# Uncharacterized protein (TEX264), Gallus gallus

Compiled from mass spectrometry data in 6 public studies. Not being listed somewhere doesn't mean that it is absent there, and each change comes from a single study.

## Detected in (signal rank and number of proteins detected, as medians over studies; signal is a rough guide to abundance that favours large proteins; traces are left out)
- bursa of Fabricius (Gallus gallus with Reticuloendotheliosis virus) [#2700 of 5600 (1 study)]
- brain [#3200 of 6300 (1 study)]
- liver [#3100 of 5300 (1 study)]
- DT40 cells [#3700 of 6100 (1 study)]

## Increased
- day 15 vs day 1 of chondrogenic culture — chondrogenic micromass cultures from chicken embryonic limb bud chondroprogenitor cells — 2.5x (n=3)
- day 6 vs day 1 of chondrogenic culture — chondrogenic micromass cultures from chicken embryonic limb bud chondroprogenitor cells — 2.1x (n=3)

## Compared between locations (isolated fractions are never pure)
- migrasomes (collagen) vs cell body — Gallus gallus embryo cells — 3.2x higher (n=3)
- migrasomes (trypsin) vs cell body — Gallus gallus embryo cells — 2.7x higher (n=2)